== At2g31240 Putative kinesin light chain in Arabidopsis thaliana [AT2G31240] ==

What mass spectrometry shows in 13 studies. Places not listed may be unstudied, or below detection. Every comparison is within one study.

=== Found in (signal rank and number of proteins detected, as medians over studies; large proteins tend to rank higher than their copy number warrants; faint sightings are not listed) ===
- leaf | #1400 of 3400 (2 studies, 730 to 2000)
- mature pollen | #1900 of 3700 (1 study)
- seedling | #3000 of 5100 (2 studies, 2100 to 3800)
- whole plant | #3600 of 7300 (2 studies, 950 to 6300)
- cell suspension culture | #3000 of 4800 (1 study)
- cultured cells | #3200 of 5100 (2 studies, 1800 to 4500)

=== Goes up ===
- leaves of mature rosette of Arabidopsis thaliana; ciaf1-1 mutant vs wild type Col-0: 1.7× (n=2)

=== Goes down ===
- leaves of 5-week-old Arabidopsis thaliana Col-0 plants; 8 h high light vs normal light: 2.5× (n=4)
- Arabidopsis thaliana Col-0 plants; carbon starvation vs control with carbon: 2.2× (n=4)
- Arabidopsis thaliana Col-0 plants; nitrogen starvation vs control with nitrogen: 2× (n=4)
- Arabidopsis thaliana plants; carbon starvation vs control with carbon, in atg5 knockout: 2.2× (n=4)
- Arabidopsis thaliana plants; nitrogen starvation vs control with nitrogen, in atg5 knockout: 3× (n=4); this study has 4 more such comparisons

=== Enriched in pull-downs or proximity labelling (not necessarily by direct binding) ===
- anti-HA pull-downs from mitochondria purified from Arabidopsis thaliana; mtIF3-HA pull-down vs wild-type control pull-down: quantified only in mtIF3-HA (n=2)